== CELE_W03F11.1, Chitin-binding type-2 domain-containing protein in Caenorhabditis elegans [O01780] ==

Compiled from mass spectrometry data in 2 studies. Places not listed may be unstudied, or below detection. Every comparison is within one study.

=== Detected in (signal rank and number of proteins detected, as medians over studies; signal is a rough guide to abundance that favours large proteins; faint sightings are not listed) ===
* whole organism	no. 2600 of 3800 (1 study)

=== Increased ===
* adult day 12 vs adult day 2, both control RNAi — whole adult Caenorhabditis elegans worms fed E. coli HT115 — 8.2-fold (n=5)

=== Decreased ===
* ncl-1 RNAi vs control RNAi at adult day 12 — whole adult Caenorhabditis elegans worms fed E. coli HT115 — 1.7-fold (n=5)